## Oleic acid co-treatment versus valinomycin alone in mouse NIH-3T3 fibroblasts (1 to 369 of 738)

Mouse NIH-3T3 fibroblasts were treated for 48 hours with the potassium ionophore valinomycin, either alone or together with the monounsaturated fatty acid oleic acid (18:1). The study proposes that cytotoxic stress suppresses de novo fatty acid synthesis. It asks whether supplying oleic acid offsets this and the resulting enrichment of polyunsaturated phospholipids.

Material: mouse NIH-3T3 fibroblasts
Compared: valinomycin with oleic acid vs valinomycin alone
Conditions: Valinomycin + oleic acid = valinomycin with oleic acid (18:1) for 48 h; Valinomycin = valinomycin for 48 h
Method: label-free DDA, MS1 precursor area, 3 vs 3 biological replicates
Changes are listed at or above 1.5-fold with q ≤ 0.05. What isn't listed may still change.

Of 2285 proteins compared, 351 were higher and 387 lower in “Valinomycin + oleic acid” than in “Valinomycin”.

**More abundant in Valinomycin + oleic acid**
Gene name	Fold	Consistent replicates	q
Arhgap31	83x	3/3	0.0001
Nop16	37x	3/3	8e-05
Nucks1	29x	3/3	0.0003
Ctnnbl1	14x	3/3	9e-05
Bcap31	11x	3/3	0.0002
Gramd4	8.8x	3/3	0.0006
Irf2bp1	8.7x	3/3	0.002
Gsr	7.9x	3/3	0.0002
Cebpz	7.4x	3/3	0.001
Tomm34	7.1x	3/3	0.0003
M6pr	5.8x	3/3	0.0002
Stoml2	5.6x	3/3	0.0009
Pgm1	5.3x	3/3	0.006
Ilkap	5.1x	3/3	0.04
Tubb3	5x	3/3	0.005
Fermt2	4.9x	3/3	0.004
Snrpd1	4.9x	3/3	0.0003
Acadl	4.8x	3/3	0.0004
Psmf1	4.5x	3/3	0.0004
Ssr1	4.5x	3/3	0.003
Khdc4	4.4x	3/3	0.002
Ppm1f	4.2x	3/3	0.0008
Wdr83os	4.1x	3/3	0.006
Agfg1	3.9x	3/3	0.003
Nol6	3.7x	3/3	0.006
Wdr75	3.6x	3/3	0.004
Grb2	3.6x	3/3	0.01
Usp7	3.5x	3/3	0.003
Flot2	3.5x	3/3	0.002
Kif4	3.2x	3/3	0.01
Pitpna	3.1x	3/3	0.0006
Sart3	3.1x	3/3	0.001
Arpc5	3x	3/3	0.01
Cdk6	3x	3/3	0.001
Sox9	2.9x	3/3	0.02
Vamp3	2.9x	3/3	0.03
Pwp2	2.8x	3/3	0.006
Atp5me	2.8x	3/3	0.003
Ndrg3	2.8x	3/3	0.002
Lum	2.8x	3/3	0.02
Fkbp10	2.8x	3/3	0.0007
Nucb1	2.7x	3/3	0.001
Dbn1	2.7x	3/3	0.006
Mnat1	2.6x	3/3	0.004
Tpm2	2.6x	3/3	0.02
Zc2hc1a	2.6x	3/3	0.005
Rab2a	2.5x	3/3	0.005
Rhoc	2.5x	3/3	0.002
Ephx1	2.5x	3/3	0.005
Atp6v1g1	2.5x	3/3	0.005
Nup35	2.5x	3/3	0.007
Psmd9	2.5x	3/3	0.002
Abhd5	2.5x	3/3	0.04
Hdgfl2	2.5x	3/3	0.001
Rpa2	2.4x	3/3	0.003
Scfd1	2.4x	3/3	0.01
Exosc10	2.4x	3/3	0.02
Iars2	2.4x	3/3	0.05
Nptn	2.4x	3/3	0.002
Ppp1r18	2.4x	3/3	0.001
Dek	2.3x	3/3	0.002
Rbbp4	2.3x	3/3	0.0004
Timm9	2.3x	3/3	0.01
Hdac1	2.3x	3/3	0.02
Srfbp1	2.3x	3/3	0.01
Rrp9	2.3x	3/3	0.02
Strip1	2.3x	3/3	0.008
Dnajc7	2.2x	3/3	0.003
Atp5pf	2.2x	3/3	0.005
Gorab	2.2x	3/3	0.002
Sltm	2.2x	3/3	0.01
Zc3h11a	2.2x	3/3	0.03
Thop1	2.2x	3/3	0.02
Ktn1	2.2x	3/3	0.003
Snx9	2.2x	3/3	0.03
Bag2	2.1x	3/3	0.02
Capza1	2.1x	3/3	0.001
Smarcc2	2.1x	3/3	0.03
Adi1	2.1x	3/3	0.009
Xpo5	2.1x	3/3	0.01
Srgap2	2.1x	3/3	0.01
Pxn	2.1x	3/3	0.009
Wipf1	2.1x	3/3	0.003
Plod3	2.1x	3/3	0.002
Slc16a1	2.1x	3/3	0.01
Lsm12	2.1x	3/3	0.005
Uggt1	2x	3/3	0.002
Ppib	2x	3/3	0.002
Nampt	2x	3/3	0.004
P4ha2	2x	3/3	0.01
Necap2	2x	3/3	0.03
Txnl1	2x	3/3	0.006

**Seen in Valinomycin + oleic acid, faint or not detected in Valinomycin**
Symbol	Replicates detected
Plin2	3/3
Mrpl43	3/3
Lin7c	3/3
Arf3	3/3
Prps1	3/3
Xab2	3/3
Ube2b	3/3
Ccdc6	3/3
Dnajb12	3/3
Rtn3	3/3
Gcsh	3/3
Prpf40a	3/3
Larp4b	3/3
Thbs1	3/3
Elp4	3/3
Kdsr	3/3
Glmp	3/3
Rbp1	3/3
Riok2	3/3
Timm10	3/3
Lsm8	3/3
Cops5	3/3
Rrm1	3/3
Emc8	3/3
Mpi	3/3
Bid	3/3
Hmgn1	3/3
Kifbp	3/3
Raver1	3/3
Atp6v1h	3/3
Mxra7	3/3
Pitrm1	3/3
Adh7	3/3
Bcl2l1	3/3
Cyb5a	3/3
Polr2e	3/3
Cd9	3/3
Dtna	3/3
Szrd1	3/3
Pfkm	3/3
Hebp1	3/3
Ccdc43	3/3
Septin10	3/3
Srpk1	3/3
Ndufaf7	3/3
Golim4	3/3
Arih1	3/3
Mia3	3/3
Hpcal1	3/3
Thumpd3	3/3
Lclat1	3/3
Pex19	3/3
Fam168a	3/3
Havcr2	3/3
Carnmt1	3/3
Ndufs1	3/3
Plin4	3/3
Adprh	3/3
Col4a1	3/3
Lims1	3/3
Ythdf2	3/3
Gprc5a	3/3
Trmt5	3/3
Psmd8	3/3
Rfc5	3/3
Eif4ebp1	3/3
Jund	3/3
Mecr	3/3
Dclk1	3/3
Dhx30	3/3
Pals2	3/3
Igf1r	3/3
Tomm6	3/3
Lox	3/3
Man1a2	3/3
Mcmbp	3/3
Glg1	3/3
Prpf4	3/3
Dnmbp	3/3
Bloc1s5	3/3
Nup54	3/3
Dtnb	3/3
Atg2b	3/3
Exoc5	3/3
Nedd4l	3/3
Ppfia2	3/3
Ctbp2	3/3
Pcid2	3/3
Gnai3	3/3
Eefsec	3/3
Gnai1	3/3
Maged1	3/3

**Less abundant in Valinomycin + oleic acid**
Gene	Fold	Consistent replicates	q
Elac2	41x	3/3	8e-05
Smc2	39x	3/3	0.0001
Ampd2	28x	3/3	7e-05
Nfkb2	23x	3/3	8e-05
Rrp1	21x	3/3	0.0006
Gnai2	15x	3/3	0.003
Csnk2b	14x	3/3	0.0003
Csnk1a1	12x	3/3	0.0003
Tuba1c	12x	3/3	0.0007
Pycr2	11x	3/3	8e-05
Psmd12	9.1x	3/3	0.0004
Erh	8.2x	3/3	0.0004
Tpx2	8x	3/3	0.002
Alad	6.3x	3/3	0.0001
Eif2b2	6.1x	3/3	0.0007
Cnot1	6.1x	3/3	0.0003
Tpd52l2	6x	3/3	0.0001
Osbpl3	6x	3/3	0.001
Acaca	5.9x	3/3	0.0003
Dcun1d1	5.8x	3/3	0.001
Rrs1	5.7x	3/3	0.0001
Psmd13	5.6x	3/3	0.0005
Usp15	5.6x	3/3	0.0003
Lnpep	5.6x	3/3	0.001
Syne3	5.3x	3/3	0.005
Ctcf	5.2x	3/3	0.003
Psmb1	5.2x	3/3	0.003
Smn1	5.1x	3/3	0.0004
Twf2	4.9x	3/3	0.0004
Elob	4.9x	3/3	0.0002
Prkar1a	4.9x	3/3	0.0001
FAM120A	4.8x	3/3	0.0009
Uba6	4.8x	3/3	0.0006
Srprb	4.7x	3/3	0.001
Gmfb	4.7x	3/3	0.0001
Psmg1	4.7x	3/3	0.0003
Fh	4.6x	3/3	0.001
Fkbp2	4.6x	3/3	0.0001
Bud31	4.6x	3/3	0.0007
Swi5	4.5x	3/3	0.0004
Eps8l2	4.2x	3/3	0.009
Papss1	4x	3/3	0.0005
Rabep2	4x	3/3	0.0004
Dnm1l	4x	3/3	0.0007
Col6a1	3.9x	3/3	0.002
Nid1	3.9x	3/3	0.0004
Chchd3	3.9x	3/3	0.0002
Ppp6c	3.8x	3/3	0.001
Ftsj3	3.7x	3/3	0.0006
Pdia5	3.7x	3/3	0.005
Psmb3	3.7x	3/3	0.003
Pmm2	3.6x	3/3	0.001
Chp1	3.6x	3/3	0.003
Cndp2	3.5x	3/3	0.004
Gapvd1	3.5x	3/3	0.005
Prdx3	3.5x	3/3	0.0004
Scpep1	3.4x	3/3	0.005
Pgp	3.3x	3/3	0.001
Rbbp9	3.3x	3/3	0.003
Dnajb11	3.3x	3/3	0.002
Macroh2a1	3.2x	3/3	0.02
Actr1a	3.2x	3/3	0.01
Nceh1	3.2x	3/3	0.004
Nans	3.2x	3/3	0.001
Fam110c	3.2x	3/3	0.003
Atl3	3.1x	3/3	0.01
Ubqln2	3.1x	3/3	0.003
Sec23b	3.1x	3/3	0.001
Mapk3	3x	3/3	0.0008
Cryab	3x	3/3	0.0006
Srp14	2.9x	3/3	0.005
Spag7	2.9x	3/3	0.002
Mphosph10	2.9x	3/3	0.01
Slc25a12	2.8x	3/3	0.03
Snap23	2.8x	3/3	0.002
Inf2	2.8x	3/3	0.003
Tjap1	2.7x	3/3	0.02
Fth1	2.7x	3/3	0.008
Pc	2.7x	3/3	0.008
Sh3bgrl	2.7x	3/3	0.01
Akap8	2.7x	3/3	0.003
Atxn10	2.7x	3/3	0.01
Bop1	2.7x	3/3	0.003
Ric8a	2.7x	3/3	0.003
Irf3	2.7x	3/3	0.01
Tmtc3	2.6x	3/3	0.01
Trmt6	2.6x	3/3	0.02
Srrt	2.6x	3/3	0.001
Os9	2.6x	3/3	0.01
Etfa	2.6x	3/3	0.008
Anxa8	2.6x	3/3	0.0007
Hadha	2.6x	3/3	0.003

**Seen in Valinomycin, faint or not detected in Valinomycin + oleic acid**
Gene name	Replicates detected
RTRAF	3/3
Adat3	3/3
Brcc3	3/3
Lancl2	3/3
Luc7l	3/3
Hint2	3/3
Mtrex	3/3
Raly	3/3
Etf1	3/3
Kpna2	3/3
Ncapd2	3/3
Preb	3/3
Rab3gap1	3/3
Elp1	3/3
Map2k2	3/3
Rpl22l1	3/3
Hspa1a	3/3
Cbr3	3/3
Cops2	3/3
Itsn1	3/3
Rpf2	3/3
Ppih	3/3
Prrc1	3/3
Cpne3	3/3
Ipo9	3/3
Mrpl12	3/3
Appl1	3/3
Snrnp200	3/3
Snx5	3/3
Parp1	3/3
Sel1l	3/3
Vps4b	3/3
Ppp1cc	3/3
Scarb2	3/3
Ecsit	3/3
Asap2	3/3
Pdlim2	3/3
Cryz	3/3
Rbx1	3/3
Clptm1	3/3
Steap3	3/3
Esyt1	3/3
Srp9	3/3
Pwp1	3/3
Kyat3	3/3
Dst	3/3
Hmgcs1	3/3
Actl6a	3/3
Smap2	3/3
Mtco2	3/3
Impdh1	3/3
Nnt	3/3
Cks1b	3/3
Acadsb	3/3
H2-L	3/3
Mrpl39	3/3
Appl2	3/3
2310022B05Rik	3/3
Tfe3	3/3
Ctps2	3/3
Tsg101	3/3
Etfdh	3/3
Aqp1	3/3
Stx8	3/3
Akt1	3/3
Cfdp1	3/3
Myh11	3/3
Smndc1	3/3
Wasf2	3/3
Srpra	3/3
Gnaq	3/3
Lzic	3/3
Ide	3/3
Nup88	3/3
Yap1	3/3
Cip2a	3/3
Ddi2	3/3
Dnajc19	3/3
Smu1	3/3
Chmp5	3/3
Ostc	3/3
Snx27	3/3
RO60	3/3
Cops7a	3/3
Hgs	3/3
Nubp2	3/3
Serpinb1a	3/3
Actn3	3/3
Map1s	3/3
Ppp4c	3/3
Rap1a	3/3
Smarce1	3/3
Zer1	3/3

Perilipin-2, a lipid droplet coat protein, was detected only with oleic acid. Acetyl-CoA carboxylase 1, the committing enzyme of fatty acid synthesis, is lower, as expected when fatty acids are supplied from outside. Several of the largest folds come from low-abundance proteins and may be less reliable than the themes above.